== APZ42_018348 (Butyryl-CoA dehydrogenase) in Daphnia magna [A0A0N7ZIY7] ==

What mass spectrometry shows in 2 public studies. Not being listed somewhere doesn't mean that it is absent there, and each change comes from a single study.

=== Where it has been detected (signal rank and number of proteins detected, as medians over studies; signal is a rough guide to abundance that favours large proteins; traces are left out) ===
- whole body — no. 600 of 4400 (1 study)
- whole organism — no. 480 of 2300 (1 study)
- gut — no. 1300 of 5000 (1 study)